Drosophila melanogaster Iron-sulfur clusters transporter ABCB7, mitochondrial (ABCB7-RB)

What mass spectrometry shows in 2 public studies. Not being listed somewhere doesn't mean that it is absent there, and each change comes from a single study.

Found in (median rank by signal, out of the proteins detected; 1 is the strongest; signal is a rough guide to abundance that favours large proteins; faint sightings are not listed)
- head | rank 1200 of 5300 (1 study)

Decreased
- indirect flight muscles of adult Drosophila melanogaster | salm knockdown vs wild type | 3.4× (n=2)

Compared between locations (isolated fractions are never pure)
- Drosophila melanogaster | jump muscle vs flight muscle | 2.8× lower (n=2)